Proteins in dog jejunal mucus (1 to 287 of 3454)

This sample is mucus scraped from the mid-jejunum of dogs from a research colony and from a private home, collected soon after death. Tissue from the colony animal was held in cold buffer during several hours of transport before the mucus was scraped off. The scrapings hold the mucus gel together with sloughed epithelial cells.

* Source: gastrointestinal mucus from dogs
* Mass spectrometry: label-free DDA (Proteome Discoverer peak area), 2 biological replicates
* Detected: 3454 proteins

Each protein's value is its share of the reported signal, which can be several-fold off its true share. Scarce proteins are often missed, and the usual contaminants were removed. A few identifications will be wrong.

1. ACTG1 Uncharacterized protein	2.8%
2. QDPR Quinoid dihydropteridine reductase	2.8%
3. ACTA2 Actin alpha 2, smooth muscle	2.6%
4. FABP1 FABP domain-containing protein	2%
5. ACTBL2 Actin beta like 2	1.8%
6. H4C7 Histone H4	1.2%
7. A0A5F4BU46 Histone H2B	1.1%
8. AFP Serum albumin	1.1%
9. F1PRB0 IF rod domain-containing protein	1%
10. H2BC13 Histone H2B	0.91%
11. CFL1 Cofilin 1	0.9%
12. RPS27A Ubiquitin-like domain-containing protein	0.74%
13. VIL1 Villin 1	0.74%
14. LOC474938 Uncharacterized protein	0.7%
15. ATP5F1B ATP synthase subunit beta	0.65%
16. ATP5F1A ATP synthase subunit alpha	0.61%
17. LOC106557476 Tubulin alpha chain	0.59%
18. MTTP Microsomal triglyceride transfer protein	0.59%
19. ANPEP Aminopeptidase	0.59%
20. LOC477441 Glyceraldehyde-3-phosphate dehydrogenase	0.59%
21. HSPA8 Heat shock protein family A (Hsp70) member 8	0.58%
22. P4HB Protein disulfide-isomerase	0.58%
23. LOC609402 Uncharacterized protein	0.57%
24. MDH2 Malate dehydrogenase	0.56%
25. HSPA2 Heat shock protein family A (Hsp70) member 2	0.56%
26. SI Sucrase-isomaltase	0.55%
27. LGALS2 Galectin	0.55%
28. RBP2 Retinol binding protein 2	0.54%
29. PPIE Peptidyl-prolyl cis-trans isomerase E	0.54%
30. CLCA1 Chloride channel accessory 1	0.52%
31. PNP Purine nucleoside phosphorylase	0.52%
32. ABCF2 Histone H2B	0.5%
33. CNDP2 Carnosine dipeptidase 2	0.49%
34. HSPA1L Heat shock protein family A (Hsp70) member 1 like	0.48%
35. A0A5F4C4W3 Uncharacterized protein	0.48%
36. HSPA5 Heat shock protein family A (Hsp70) member 5	0.48%
37. F1PK62 Peptidyl-prolyl cis-trans isomerase	0.47%
38. KRT20 Keratin 20	0.47%
39. CFL2 Cofilin 2	0.44%
40. H2AC18 Histone H2A	0.44%
41. PLS1 Plastin 1	0.42%
42. HSP90AB1 Heat shock protein 90 alpha family class B member 1	0.41%
43. GSTP1 Uncharacterized protein	0.41%
44. J9P5N8 Gp_dh_N domain-containing protein	0.4%
45. LOC476006 Uncharacterized protein	0.36%
46. F1PX67 H15 domain-containing protein	0.35%
47. PFN1 Profilin	0.33%
48. ATP1A1 Sodium/potassium-transporting ATPase subunit alpha	0.33%
49. APOA1 Apolipoprotein A-I	0.33%
50. J9P051 GTP_EFTU_D3 domain-containing protein	0.33%
51. ALDOB Fructose-bisphosphate aldolase	0.32%
52. TUBB4B Tubulin beta chain	0.32%
53. LAP3 Leucine aminopeptidase 3	0.32%
54. J9PAA1 14_3_3 domain-containing protein	0.32%
55. MYL6 Uncharacterized protein	0.31%
56. TUBB Tubulin beta chain	0.31%
57. TCF25 Transcription factor 25	0.3%
58. TUBB4A Tubulin beta chain	0.3%
59. TUBB2B Tubulin beta chain	0.3%
60. PRDX1 Peroxiredoxin	0.3%
61. KRT18 IF rod domain-containing protein	0.29%
62. TUBA4A Tubulin alpha chain	0.29%
63. ALDOA Fructose-bisphosphate aldolase	0.29%
64. GPD1L Glycerol-3-phosphate dehydrogenase	0.29%
65. A0A5F4CHX9 ELFV_dehydrog domain-containing protein	0.29%
66. ANXA2 Annexin	0.29%
67. ATP1A3 Sodium/potassium-transporting ATPase subunit alpha	0.28%
68. ANXA13 Annexin	0.26%
69. TUBB6 Tubulin beta chain	0.26%
70. PLS3 Plastin 3	0.26%
71. PDIA3 Protein disulfide-isomerase	0.26%
72. A0A5F4BYJ5 Uncharacterized protein	0.26%
73. PGK1 Phosphoglycerate kinase	0.25%
74. PDE5A Phosphodiesterase	0.25%
75. F1PLM3 Tubulin alpha chain	0.25%
76. SLC25A6 Solute carrier family 25 member 6	0.25%
77. SLC25A5 Solute carrier family 25 member 5	0.25%
78. PKM Pyruvate kinase	0.25%
79. HSP90B1 Endoplasmin	0.25%
80. F1PPD7 Glutamate dehydrogenase	0.25%
81. EZR FERM domain-containing protein	0.25%
82. RAB33B RAB33B, member RAS oncogene family	0.25%
83. H2AZ2 Histone H2A	0.25%
84. A0A5F4D839 Gp_dh_N domain-containing protein	0.25%
85. YWHAB Tyrosine 3-monooxygenase/tryptophan 5-monooxygenase activation protein beta	0.24%
86. HSP90AA1 Heat shock protein 90 alpha family class A member 1	0.24%
87. ARHGDIA Rho GDP dissociation inhibitor alpha	0.24%
88. ACTN4 Actinin alpha 4	0.24%
89. H2AX Histone H2A	0.23%
90. CALM3 Calmodulin	0.23%
91. J9P7L3 Peroxiredoxin	0.23%
92. ACSL5 Acyl-CoA synthetase long chain family member 5	0.23%
93. LCP1 Lymphocyte cytosolic protein 1	0.23%
94. CKB Creatine kinase B-type	0.23%
95. MDH1 Malate dehydrogenase	0.23%
96. TPI1 Triosephosphate isomerase	0.22%
97. CDH17 Cadherin 17	0.22%
98. LMNA Uncharacterized protein	0.22%
99. CALR Calreticulin	0.22%
100. A0A5F4D0Q5 Gp_dh_N domain-containing protein	0.22%
101. YWHAE Tyrosine 3-monooxygenase/tryptophan 5-monooxygenase activation protein epsilon	0.22%
102. LOC100855540 Uncharacterized protein	0.22%
103. LOC106560188 Gp_dh_N domain-containing protein	0.22%
104. LOC487375 Elongation factor 1-alpha	0.22%
105. MYH9 Myosin-9	0.22%
106. LRPAP1 LDL receptor related protein associated protein 1	0.21%
107. ADA Adenosine deaminase	0.21%
108. J9NWG3 Histone H2B	0.21%
109. LDHA L-lactate dehydrogenase	0.2%
110. HSPD1 60 kDa heat shock protein, mitochondrial	0.2%
111. PYCARD PYD and CARD domain containing	0.2%
112. PPA1 Uncharacterized protein	0.2%
113. G1K268 Uncharacterized protein	0.2%
114. ATP1A4 Sodium/potassium-transporting ATPase subunit alpha	0.19%
115. MEP1A Meprin A subunit	0.19%
116. RAB1A Ras-related protein Rab-1A	0.19%
117. J9NYH5 Uncharacterized protein	0.19%
118. E2RH46 Uncharacterized protein	0.19%
119. ZG16 Zymogen granule protein 16	0.19%
120. RAB4A RAB4A, member RAS oncogene family	0.19%
121. RAB3C RAB3C, member RAS oncogene family	0.19%
122. XPNPEP1 X-prolyl aminopeptidase 1	0.19%
123. YWHAQ 14_3_3 domain-containing protein	0.18%
124. EPCAM Epithelial cell adhesion molecule	0.18%
125. PGAM1 Phosphoglycerate mutase	0.18%
126. MYL12B Uncharacterized protein	0.18%
127. TRAP1 TNF receptor associated protein 1	0.17%
128. MYH14 Myosin heavy chain 14	0.17%
129. ALDH1B1 Aldehyde dehydrogenase 1 family member B1	0.17%
130. J9NWJ5 Thioredoxin	0.17%
131. HADHB Uncharacterized protein	0.17%
132. A0A5F4D567 Uncharacterized protein	0.17%
133. RAB30 RAB30, member RAS oncogene family	0.17%
134. LCT Lactase	0.17%
135. A0A5F4CTJ2 L-lactate dehydrogenase	0.17%
136. COX4I1 Cytochrome c oxidase subunit 4I1	0.17%
137. ALDH1A1 Aldedh domain-containing protein	0.16%
138. J9NZ09 Tr-type G domain-containing protein	0.16%
139. CKMT1A Uncharacterized protein	0.16%
140. J9NU04 Elongation factor 1-alpha	0.16%
141. DPP4 Dipeptidyl peptidase 4	0.16%
142. COX5B Cytochrome c oxidase subunit 5B	0.16%
143. TAGLN2 Transgelin	0.16%
144. MAOA Amine oxidase	0.16%
145. AGR2 Anterior gradient 2, protein disulphide isomerase family member	0.16%
146. TKFC Triokinase and FMN cyclase	0.16%
147. YWHAH Tyrosine 3-monooxygenase/tryptophan 5-monooxygenase activation protein eta	0.16%
148. HADHA Hydroxyacyl-CoA dehydrogenase trifunctional multienzyme complex subunit alpha	0.15%
149. MYL9 Myosin light chain 9	0.15%
150. ANXA4 Annexin	0.15%
151. PAPSS2 3'-phosphoadenosine 5'-phosphosulfate synthase 2	0.15%
152. GDA Guanine deaminase	0.15%
153. ACO2 Aconitate hydratase, mitochondrial	0.15%
154. MSN Moesin	0.15%
155. RDX Radixin	0.15%
156. CSNK1G1 Peptidyl-prolyl cis-trans isomerase	0.15%
157. IDH1 Isocitrate dehydrogenase	0.15%
158. SELENBP1 Selenium binding protein 1	0.14%
159. A0A5F4DI44 Gp_dh_N domain-containing protein	0.14%
160. DLA88 Ig-like domain-containing protein	0.14%
161. HNRNPA2B1 Heterogeneous nuclear ribonucleoprotein A2/B1	0.14%
162. RAB10 Ras-related protein Rab-10	0.14%
163. YWHAG Tyrosine 3-monooxygenase/tryptophan 5-monooxygenase activation protein gamma	0.14%
164. AVIL Advillin	0.14%
165. E2QZT7 14_3_3 domain-containing protein	0.14%
166. ARF3 Uncharacterized protein	0.14%
167. CAP1 Adenylyl cyclase-associated protein	0.14%
168. GSTO1 Glutathione S-transferase omega 1	0.14%
169. TPM3 Tropomyosin 3	0.14%
170. ACTN1 Actinin alpha 1	0.13%
171. SQOR Pyr_redox_2 domain-containing protein	0.13%
172. LGALS4 Galectin	0.13%
173. ENPEP Aminopeptidase	0.13%
174. MME Uncharacterized protein	0.13%
175. UQCRC2 Ubiquinol-cytochrome c reductase core protein 2	0.13%
176. RAB35 RAB35, member RAS oncogene family	0.13%
177. J9P9J6 Uncharacterized protein	0.12%
178. HKDC1 Hexokinase domain containing 1	0.12%
179. MYO1A Myosin IA	0.12%
180. LTA4H Leukotriene A(4) hydrolase	0.12%
181. A0A5F4C6Z8 Ribos_L4_asso_C domain-containing protein	0.12%
182. HMGB1 High mobility group protein B1	0.12%
183. VDAC2 Voltage dependent anion channel 2	0.12%
184. DNPEP Aspartyl aminopeptidase	0.12%
185. TPM1 Tropomyosin 1	0.12%
186. TSPAN8 Tetraspanin	0.12%
187. ALPI Alkaline phosphatase	0.11%
188. ARF4 ADP ribosylation factor 4	0.11%
189. LOC480491 GTP:AMP phosphotransferase AK3, mitochondrial	0.11%
190. CANX Calnexin	0.11%
191. CLIC1 Chloride intracellular channel protein	0.11%
192. TKT Transketolase	0.11%
193. XDH Xanthine dehydrogenase	0.11%
194. LOC100687054 Ig-like domain-containing protein	0.11%, seen in 1 of 2
195. ACTN2 Actinin alpha 2	0.11%
196. EEF2 Eukaryotic translation elongation factor 2	0.11%
197. RAB3D RAB3D, member RAS oncogene family	0.11%
198. RAB8B RAB8B, member RAS oncogene family	0.11%
199. CLTC Clathrin heavy chain	0.11%
200. MYH11 Myosin heavy chain 11	0.11%
201. RPSA 40S ribosomal protein SA	0.11%
202. MAOB Amine oxidase	0.11%
203. HNRNPK Heterogeneous nuclear ribonucleoprotein K	0.1%
204. SORD Sorbitol dehydrogenase	0.1%
205. ACADVL Acyl-CoA dehydrogenase very long chain	0.1%
206. HNRNPAB Heterogeneous nuclear ribonucleoprotein A/B	0.1%
207. RAB14 RAB14, member RAS oncogene family	0.1%
208. RPL7 Uncharacterized protein	0.1%
209. HNRNPA1 Uncharacterized protein	0.1%
210. RAB43 RAB43, member RAS oncogene family	0.1%
211. TOM1L1 Target of myb1 like 1 membrane trafficking protein	0.1%, seen in 1 of 2
212. GDI2 Rab GDP dissociation inhibitor	0.1%
213. FBP1 Fructose-bisphosphatase 1	0.1%
214. RPS6 40S ribosomal protein S6	0.1%
215. HIST2H2AB Histone H2A	0.099%
216. PEBP1 Phosphatidylethanolamine-binding protein 1	0.099%
217. H9GWA3 Uncharacterized protein	0.098%
218. RPS8 40S ribosomal protein S8	0.098%
219. ADH4 Alcohol dehydrogenase 4 (class II), pi polypeptide	0.097%
220. HNRNPD Heterogeneous nuclear ribonucleoprotein D	0.097%
221. TPM4 Tropomyosin 4	0.096%
222. TPM2 Tropomyosin 2	0.096%
223. CS Citrate synthase	0.095%
224. COX5A Cytochrome c oxidase subunit 5A, mitochondrial	0.094%
225. SLC3A2 Aamy domain-containing protein	0.094%
226. PEPD Peptidase D	0.094%
227. MGAM Maltase-glucoamylase	0.092%
228. SLC9A3R1 Na(+)/H(+) exchange regulatory cofactor NHE-RF	0.092%
229. SLC25A4 Solute carrier family 25 member 4	0.091%
230. MEP1B Meprin A subunit	0.09%
231. HSPA9 Stress-70 protein, mitochondrial	0.09%
232. ATP1B1 Sodium/potassium-transporting ATPase subunit beta	0.088%
233. ATP1B3 Sodium/potassium-transporting ATPase subunit beta	0.087%
234. RPL7A 60S ribosomal protein L7a	0.087%
235. A0A5F4D5V0 Uncharacterized protein	0.087%
236. UGT1A6 UDPGT domain-containing protein	0.087%
237. GNG12 Guanine nucleotide-binding protein subunit gamma	0.087%
238. ME2 Malic enzyme	0.086%
239. PSME1 Proteasome activator subunit 1	0.086%
240. HPGD 15-hydroxyprostaglandin dehydrogenase	0.086%
241. E2R4C5 Uncharacterized protein	0.085%
242. RPL27A Ribosomal_L18e/L15P domain-containing protein	0.085%
243. LOC475937 Transaldolase	0.085%
244. RPS20 Ribosomal_S10 domain-containing protein	0.084%
245. F2Z4N1 Uncharacterized protein	0.083%
246. E2RHH8 ATP synthase subunit d, mitochondrial	0.083%
247. VCP Valosin containing protein	0.082%
248. DLST Dihydrolipoamide S-succinyltransferase	0.082%
249. EEF1G Uncharacterized protein	0.081%
250. SLC25A3 Uncharacterized protein	0.081%
251. PKLR Pyruvate kinase	0.08%
252. KRT42 IF rod domain-containing protein	0.08%
253. HADH Hydroxyacyl-CoA dehydrogenase	0.08%
254. RPL18 Ribosomal protein L18	0.08%
255. HNRNPU Heterogeneous nuclear ribonucleoprotein U	0.08%
256. ETFA Electron transfer flavoprotein subunit alpha	0.08%
257. A0A5F4BSL9 Uncharacterized protein	0.08%
258. PDZK1 Uncharacterized protein	0.079%
259. GDI1 Rab GDP dissociation inhibitor	0.078%
260. ABHD14B Abhydrolase domain containing 14B	0.078%
261. RPL22 Ribosomal protein L22	0.077%
262. PDIA6 Protein disulfide isomerase family A member 6	0.077%
263. SENP3 Uncharacterized protein	0.077%
264. MAPKAPK5 MAPK activated protein kinase 5	0.077%
265. ACTR3 Actin related protein 3	0.076%
266. LOC608760 UDPGT domain-containing protein	0.076%
267. APOA4 Apolipoprotein A-IV	0.076%
268. RPL11 Ribosomal protein L11	0.076%
269. LOC106558887 Ribosomal_L23eN domain-containing protein	0.076%
270. ARF5 ADP ribosylation factor 5	0.075%
271. CLIC5 Chloride intracellular channel protein	0.075%
272. SLC5A1 Solute carrier family 5 member 1	0.075%
273. VDAC1 Voltage dependent anion channel 1	0.074%
274. HNRNPH1 Heterogeneous nuclear ribonucleoprotein H1	0.074%
275. SERPINB6 Serpin family B member 6	0.073%
276. RPS4X 40S ribosomal protein S4	0.073%
277. TFG Trafficking from ER to golgi regulator	0.073%
278. PRDX2 Peroxiredoxin	0.073%
279. S100A10 S_100 domain-containing protein	0.072%
280. ENO3 Enolase 3	0.072%
281. EIF4A2 Eukaryotic translation initiation factor 4A2	0.072%
282. TF Transferrin	0.072%
283. ATP12A Sodium/potassium-transporting ATPase subunit alpha	0.072%
284. J9P549 Uncharacterized protein	0.072%
285. IQGAP1 IQ motif containing GTPase activating protein 1	0.071%
286. SULT1A1 Sulfotransferase	0.071%
287. A0A5F4D6N0 IF rod domain-containing protein	0.071%

The jejunal lining is well represented: FABP1, villin 1, sucrase-isomaltase, microsomal triglyceride transfer protein, aminopeptidase N and retinol-binding protein 2 all rank high. The abundance of actins, histones and mitochondrial ATP synthase subunits shows that a good deal of cellular material is present alongside the secreted gel.